**Solanum lycopersicum LOC100191110 glycerate dehydrogenase**

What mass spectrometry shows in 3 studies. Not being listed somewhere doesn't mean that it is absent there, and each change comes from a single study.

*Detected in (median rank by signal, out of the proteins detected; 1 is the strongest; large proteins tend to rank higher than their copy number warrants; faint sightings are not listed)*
- leaf	rank 68 of 2100 (1 study)

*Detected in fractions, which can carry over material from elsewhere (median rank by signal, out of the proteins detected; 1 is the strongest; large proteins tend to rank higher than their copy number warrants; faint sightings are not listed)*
- leaf, apoplast	rank 140 of 520 (1 study)
- phloem exudate	rank 560 of 1900 (1 study)